Mus musculus Rpl36a Large ribosomal subunit protein eL42 [P83882] (entries 1 to 225 of 451)

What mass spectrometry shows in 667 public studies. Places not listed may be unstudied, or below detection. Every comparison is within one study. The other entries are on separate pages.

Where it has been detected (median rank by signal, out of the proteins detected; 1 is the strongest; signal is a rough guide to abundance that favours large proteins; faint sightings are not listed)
* hematopoietic progenitor cells: #150 of 6600 (1 study)
* tenocytes: #150 of 6200 (1 study)
* cancer-associated fibroblasts: #140 of 5500 (1 study)
* Paneth cells (Mus musculus with Salmonella enterica): #140 of 4600 (1 study)
* CGR8 cells: #180 of 6000 (1 study)
* Paneth cells: #160 of 4600 (1 study)
* small cell lung cancer cells: #200 of 5700 (1 study)
* BV-2 cells: #250 of 6000 (5 studies, 220 to 320)
* intestinal juice: #61 of 360 (1 study)
* cardiac outflow tract: #250 of 6200 (1 study)
* MEF cells: #250 of 5100 (1 study)
* pancreas: #290 of 7000 (3 studies, 190 to 610)
* leukemia stem cells: #270 of 6100 (2 studies, 150 to 400)
* bone marrow inflammatory monocytes: #290 of 6700 (1 study)
* IMG microglial cells: #320 of 7700 (2 studies, 280 to 370)
* immortalized bone marrow-derived macrophages: #240 of 4300 (4 studies, 220 to 360)
* pancreatic cancer cells: #330 of 7100 (1 study)
* primary neurons: #370 of 9200 (1 study)
* mIMCD-3 cells: #280 of 5100 (2 studies, 120 to 450)
* mast cells: #320 of 6600 (1 study)
* Pfa1 embryonic fibroblasts: #180 of 1900 (1 study)
* BMA3.1A7 cells: #310 of 5500 (1 study)
* stomach: #370 of 8000 (2 studies, 320 to 430)
* J774A.1 cells: #240 of 3200 (2 studies, 110 to 370)
* neural progenitor cells: #310 of 4600 (2 studies, 95 to 520)
* C2C12 cells: #350 of 6100 (2 studies, 300 to 410)
* J774A.1 cells (Mus musculus with Mycobacterium smegmatis): #95 of 430 (1 study)
* bone marrow: #370 of 6200 (3 studies, 290 to 2100)
* cultured microglia: #400 of 7000 (1 study)
* posterior presomitic mesoderm: #410 of 7400 (1 study)
* CD8+ T cells: #390 of 6500 (15 studies, middle half 240 to 750)
* pluripotent stem cells: #400 of 7000 (1 study)
* peritoneal macrophages: #410 of 6800 (1 study)
* GT1-7 cells: #310 of 3700 (1 study)
* intestinal epithelial cells: #430 of 7300 (1 study)
* peritoneal exudate cells: #370 of 4700 (1 study)
* embryonic stem cells: #370 of 4900 (25 studies, middle half 280 to 600)
* embryonic fibroblasts: #390 of 5100 (24 studies, middle half 240 to 770)
* cortical projection neurons: #210 of 1400 (1 study)
* CD4+ T cells: #440 of 6100 (9 studies, middle half 270 to 1300)
* anterior presomitic mesoderm: #490 of 7500 (1 study)
* skin: #400 of 5100 (2 studies, 240 to 560)
* Hepa 1-6 cells: #480 of 6100 (2 studies, 240 to 710)
* blood progenitor cells: #560 of 8300 (1 study)
* pancreatic cancer organoids: #440 of 5100 (1 study)
* preCFU-E bone marrow progenitors: #410 of 4400 (1 study)
* cytotoxic T cells: #500 of 6600 (5 studies, 430 to 610)
* kidney medullary cells: #400 of 4200 (1 study)
* somites: #550 of 7500 (1 study)
* splenic red pulp macrophages: #510 of 6400 (1 study)
* kidney glomerulus: #600 of 8800 (1 study)
* MutuDC cells: #520 of 6400 (1 study)
* induced regulatory T cells: #400 of 3800 (1 study)
* lens: #380 of 3100 (2 studies, 170 to 590)
* B16-F10 cells: #590 of 7400 (1 study)
* dorsal root ganglion: #610 of 7900 (3 studies, 410 to 670)
* small intestine: #570 of 6900 (1 study)
* hematopoietic stem cells: #480 of 4900 (2 studies, 470 to 490)
* liver sinusoidal endothelial cells: #580 of 6500 (1 study)
* RAW264.7 cells (Mus musculus with Streptococcus suis): #380 of 2800 (1 study)
* MPC3 cells: #370 of 2500 (1 study)
* neural stem cells: #440 of 3600 (4 studies, 130 to 860)
* preMegE bone marrow progenitors: #480 of 4200 (1 study)
* prostate: #420 of 3100 (2 studies, 390 to 450)
* RAW264.7 cells: #540 of 4900 (5 studies, 200 to 1200)
* jejunum: #570 of 5400 (3 studies, 130 to 1600)
* calvarial osteoblasts: #540 of 4800 (1 study)
* head: #600 of 5800 (1 study)
* muscle-tendon junction: #460 of 3400 (1 study)
* pre-B cells: #450 of 3100 (1 study)
* spermatogonia: #640 of 5900 (2 studies, 540 to 720)
* small intestine epithelium: #550 of 4200 (2 studies, 440 to 660)
* spinal cord neural stem cells: #620 of 5400 (1 study)
* spleen: #690 of 6600 (11 studies, middle half 560 to 1300)
* bone marrow-derived macrophages (Mus musculus with Mycobacterium avium): #390 of 2100 (1 study)
* muscle stem cells: #650 of 5900 (2 studies, 210 to 1100)
* Hoxb8-derived macrophages: #620 of 5100 (2 studies, 420 to 810)
* NSC-34 cells: #700 of 6300 (1 study)
* hepatocytes: #720 of 6600 (3 studies, 630 to 1300)
* RIL-175 cells: #390 of 1900 (1 study)
* spinal cord macrophages: #820 of 8400 (1 study)
* thymus: #800 of 7800 (3 studies, 280 to 2100)
* cortical astrocytes: #740 of 6500 (1 study)
* Hoxb8 progenitor cells: #630 of 4800 (1 study)
* Neuro-2a cells: #770 of 6900 (3 studies, 340 to 1000)
* cortical neurons: #670 of 5200 (8 studies, middle half 550 to 1200)
* spinal cord stem cell cultures: #660 of 4900 (1 study)
* naive CD8+ T cells: #650 of 4700 (2 studies, 270 to 1000)
* E0771 cells: #740 of 6000 (1 study)
* natural killer cells: #650 of 4600 (2 studies, 310 to 980)
* intestine: #840 of 7600 (3 studies, 380 to 1100)
* thoracic aorta: #860 of 7900 (1 study)
* lymph node T cells: #810 of 7000 (1 study)
* blastocyst: #540 of 3100 (4 studies, 380 to 1100)
* paw skin: #830 of 6900 (2 studies, 730 to 930)
* NIH-3T3 cells: #650 of 4300 (7 studies, 440 to 770)
* N9 microglia: #810 of 6300 (1 study)
* inhibitory forebrain neurons: #630 of 3800 (1 study)
* fibroblasts: #830 of 6400 (2 studies, 520 to 1100)
* marginal zone B cells: #730 of 4900 (1 study)
* splenic marginal zone B cells: #740 of 4900 (1 study)
* C2C12 myoblasts: #440 of 1700 (1 study)
* CLU177 cells: #690 of 4100 (1 study)
* lineage-negative bone marrow cells: #690 of 4000 (1 study)
* gastruloids: #780 of 5000 (1 study)
* primary myoblasts: #780 of 5000 (2 studies, 410 to 1200)
* urine: #500 of 2000 (1 study)
* testis: #870 of 5900 (7 studies, 660 to 3300)
* LM3 cells: #860 of 5800 (1 study)
* femur: #910 of 6200 (1 study)
* embryo head: #990 of 7400 (1 study)
* subcutaneous white adipose tissue: #960 of 6900 (2 studies, 490 to 1400)
* hippocampal CA pyramidal cell layer: #720 of 3800 (1 study)
* T-cell blasts: #760 of 4100 (1 study)
* morula: #580 of 2400 (4 studies, 350 to 1900)
* neuroblastoma tumor: #1100 of 8200 (2 studies, 580 to 1600)
* mammary tumor cells: #630 of 2800 (2 studies, 400 to 860)
* 3T3-L1 adipocytes: #660 of 3000 (1 study)
* heart left ventricle: #830 of 4600 (4 studies, 470 to 1600)
* fetal liver HSPCs: #750 of 3800 (1 study)
* colon epithelium (Mus musculus with Citrobacter rodentium): #970 of 6300 (1 study)
* MC3T3 cells: #270 of 480 (1 study)
* pancreatic islets: #930 of 5700 (6 studies, 400 to 2400)
* MH22a cells: #980 of 6300 (1 study)
* reprogrammed hepatocytes: #770 of 3800 (1 study)
* ileum: #750 of 3600 (2 studies, 420 to 1100)
* blood basophils: #760 of 3700 (1 study)
* EpH4 cells: #540 of 1800 (1 study)
* bone marrow-derived dendritic cells (Mus musculus with Murine coronavirus): #640 of 2600 (1 study)
* activated B cells: #1100 of 7800 (2 studies, 840 to 1400)
* AML cells: #960 of 5600 (1 study)
* pelvis: #1000 of 6100 (1 study)
* lung tumor-derived cells: #550 of 1800 (1 study)
* bEnd.3 cells: #950 of 5300 (2 studies, 910 to 1000)
* spermatocytes: #1100 of 7000 (1 study)
* osteoclasts: #780 of 3400 (1 study)
* left atrium: #980 of 5300 (2 studies, 820 to 1100)
* B16 cells: #1000 of 5600 (1 study)
* bone marrow monocytes: #870 of 4100 (1 study)
* Pfa1 cells: #880 of 4100 (1 study)
* LSK hematopoietic stem and progenitor cells: #540 of 1500 (1 study)
* Y1 cells: #810 of 3400 (1 study)
* gonadal white adipocytes: #1200 of 7600 (1 study)
* colon epithelial cells: #960 of 4700 (5 studies, 830 to 1400)
* cecum: #910 of 4200 (1 study)
* microglia: #1100 of 6000 (9 studies, middle half 790 to 1900)
* splenic CD4+ T cells: #590 of 1700 (1 study)
* left ventricle: #990 of 4800 (5 studies, 720 to 1400)
* LLC cells: #1100 of 5500 (1 study)
* round spermatids: #1100 of 6100 (2 studies, 1100 to 1200)
* AML12 cells: #1100 of 5600 (2 studies, 590 to 1600)
* spleen B cells: #1100 of 5900 (2 studies, 730 to 1500)
* extensor digitorum longus muscle: #850 of 3400 (2 studies, 710 to 1000)
* reticulocytes: #660 of 2000 (1 study)
* glomeruli: #1500 of 9700 (1 study)
* liver: #1100 of 5000 (72 studies, middle half 680 to 1700)
* kidney: #1100 of 5800 (16 studies, middle half 890 to 1900)
* oocytes: #910 of 3600 (4 studies, 120 to 1500)
* pancreatic epithelial cells: #1100 of 5400 (1 study)
* olfactory bulb: #930 of 3600 (1 study)
* liver-recruited macrophages: #1100 of 4600 (1 study)
* cerebellum: #1200 of 5700 (6 studies, 170 to 1900)
* circle of Willis: #980 of 4000 (1 study)
* Th2 cells: #1300 of 7200 (2 studies, 550 to 2100)
* gastric epithelial cells: #1000 of 4400 (1 study)
* cortical GFP-negative cells: #1000 of 3900 (2 studies, 980 to 1000)
* tibialis anterior muscle: #800 of 2400 (2 studies, 700 to 910)
* bone marrow-derived macrophages: #1200 of 5100 (9 studies, middle half 590 to 1800)
* neural retina: #1300 of 6200 (2 studies, 720 to 1900)
* Hoxb8-FL cells: #860 of 2600 (1 study)
* T cells: #1300 of 6100 (3 studies, 120 to 1400)
* distal colon: #1300 of 6000 (1 study)
* 8-cell embryo: #1100 of 3900 (2 studies, 860 to 1300)
* glomerulus: #1100 of 4100 (4 studies, 540 to 4100)
* forearm bone: #1400 of 6400 (1 study)
* bone marrow-derived dendritic cells: #930 of 2900 (2 studies, 540 to 1300)
* colon (Mus musculus with Citrobacter rodentium): #1200 of 4700 (1 study)
* brain endothelial cells: #1100 of 3700 (4 studies, 490 to 4400)
* cecal submucosal edema: #790 of 2100 (1 study)
* glomerular endothelial cells: #1100 of 4000 (1 study)
* proximal colon: #1400 of 5900 (1 study)
* right ventricle: #1200 of 4800 (4 studies, 850 to 1400)
* retinal progenitor cells: #1200 of 4700 (1 study)
* right atrium: #1300 of 5500 (2 studies, 900 to 1800)
* brown adipose tissue: #1200 of 4700 (8 studies, middle half 820 to 1700)
* submandibular gland: #1100 of 3900 (1 study)
* flexor digitorum brevis muscle: #750 of 1700 (1 study)
* soleus muscle: #1300 of 4800 (5 studies, 730 to 3000)
* C2C12 myotubes: #1200 of 3800 (3 studies, 380 to 1300)
* Hoxb8-derived neutrophils: #1200 of 3900 (1 study)
* MII oocytes: #1200 of 4200 (2 studies)
* lung: #1400 of 5400 (14 studies, middle half 900 to 1900)
* ileum (Mus musculus with Schistosoma mansoni): #630 of 1100 (1 study)
* mesangial cells: #1100 of 3500 (1 study)
* intestinal crypts: #1200 of 3800 (2 studies, 230 to 2100)
* embryo: #1400 of 5400 (2 studies, 370 to 2500)
* forebrain: #1700 of 7600 (1 study)
* germinal vesicle oocytes: #1200 of 3800 (2 studies, 870 to 1600)
* forebrain excitatory neurons: #1400 of 4700 (1 study)
* tendon: #1100 of 3000 (2 studies, 570 to 1600)
* bone marrow neutrophils: #1300 of 4000 (3 studies, 630 to 2700)
* lymph node fibroblastic reticular cells: #1000 of 2800 (1 study)
* late 1-cell embryo: #1500 of 5200 (2 studies, 1100 to 1800)
* preosteoclasts: #1500 of 5600 (1 study)
* colon: #1200 of 3400 (11 studies, middle half 650 to 1500)
* B cells: #1400 of 4700 (2 studies, 690 to 2100)
* alveolar type 2 cells: #1300 of 3700 (1 study)
* metaphase II oocytes: #840 of 1600 (1 study)
* mini-oocytes: #1600 of 6000 (1 study)
* retina: #1400 of 4500 (10 studies, middle half 1000 to 2000)
* skeletal muscle: #1300 of 3700 (10 studies, middle half 680 to 1500)
* colon absorptive progenitor cells: #860 of 1600 (1 study)
* Purkinje cells: #1100 of 2600 (1 study)
* spinal cord: #1300 of 3500 (3 studies, 1100 to 2000)
* podocytes: #1300 of 3500 (1 study)
* hippocampal graft (Homo sapiens with Mus musculus): #1900 of 7600 (1 study)
* pulmonary artery smooth muscle cells: #1000 of 2200 (1 study)
* calvaria: #1500 of 4600 (1 study)
* blood plasma: #1100 of 2400 (1 study)
* saliva: #1200 of 2700 (1 study)
* colon crypt stem cells: #890 of 1600 (1 study)
* epididymal white adipose tissue: #1500 of 4800 (3 studies, 770 to 1800)
* intestinal organoids: #1500 of 4600 (3 studies, 470 to 1600)
* sciatic nerve: #1800 of 6700 (4 studies, 1600 to 2900)
* forepaw: #1300 of 3500 (1 study)